Title: Small-molecule contents of attached human MDA-MB-453 breast cancer cells after 24 h in DMSO vehicle (negative-mode LC-MS)

MDA-MB-453 is a human breast cancer cell line that the study treats as a triple-negative model. Here the cells were grown attached to plastic in medium where tryptophan was supplied as the fully 13C-labelled form, then given DMSO vehicle for 24 hours. Cell pellets were extracted with cold methanol, acetonitrile and water and analysed by reversed-phase LC-MS in negative ion mode.

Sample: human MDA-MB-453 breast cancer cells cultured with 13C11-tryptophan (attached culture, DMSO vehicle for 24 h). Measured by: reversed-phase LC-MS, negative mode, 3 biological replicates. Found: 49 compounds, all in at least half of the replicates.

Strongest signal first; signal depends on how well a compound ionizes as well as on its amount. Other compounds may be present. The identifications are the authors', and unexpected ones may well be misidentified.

1. Phosphate
2. Glyceraldehyde 3-phosphate or Dihydroxyacetone phosphate
3. Lactic acid
4. 5-Oxoproline
5. Pyrophosphate
6. Taurine
7. UMP
8. Glycerol 3-phosphate
9. Sorbitol
10. Cytidine
11. Succinic acid
12. Phosphoenolpyruvic acid
13. Inosine
14. Citric acid
15. Pyruvic acid
16. Dimethylglycine
17. 5,6-Dihydrothymine
18. CMP
19. S-Glutathionylcysteine
20. ATP
21. Malic acid
22. Glucose
23. N-Acetylneuraminic acid
24. Uric acid
25. ADP
26. Ribose 1-phosphate
27. CMP-N-acetylneuraminic acid
28. Fructose 1,6-bisphosphate
29. Xanthine
30. Oxaloacetic acid
31. gamma-Glutamylglutamine
32. Sedoheptulose 1-phosphate
33. Palmitic acid
34. Stearic acid
35. UTP
36. Guanosine
37. gamma-Glutamylcysteine
38. 2-Hydroxyglutaric acid or Citramalic acid
39. GTP
40. Ribose
41. UDP
42. GDP
43. FA 18:1
44. FA 16:1
45. Quinolinic acid
46. Linoleic acid
47. 4-Pyridoxic acid | found in 2 of 3
48. 3-Methyldioxyindole
49. FA 20:4

Inorganic phosphate, a triose phosphate signal and lactate lead the list, followed by glycolytic, nucleotide and glutathione-related intermediates, as expected for a glycolytic cancer cell line. Glyceraldehyde 3-phosphate and dihydroxyacetone phosphate are not separated by this method and share one row. Annotations rest on mass and retention time against a library, so isomers such as 2-hydroxyglutarate and citramalate are also reported together.